## Candida albicans MET15 (Bifunctional cysteine synthase/O-acetylhomoserine aminocarboxypropyltransferase) [Q59US5]

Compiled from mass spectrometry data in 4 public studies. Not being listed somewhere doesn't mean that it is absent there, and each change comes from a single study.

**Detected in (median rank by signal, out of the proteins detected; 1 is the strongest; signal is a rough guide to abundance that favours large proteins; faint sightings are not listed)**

- cultured cells	no. 180 of 3600 (3 studies, 35 to 1100)
- bone marrow-derived macrophages (Mus musculus with Candida albicans)	no. 1500 of 9300 (1 study)

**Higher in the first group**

- Candida albicans SC5314 cells; Lee medium vs YNB minimal medium: 2.2x (n=4)
- Candida albicans cells; 15 min copper stress vs before copper, wild type: 1.7x (n=3)
- Candida albicans cells; 60 min copper stress vs before copper, wild type: 3.4x (n=2)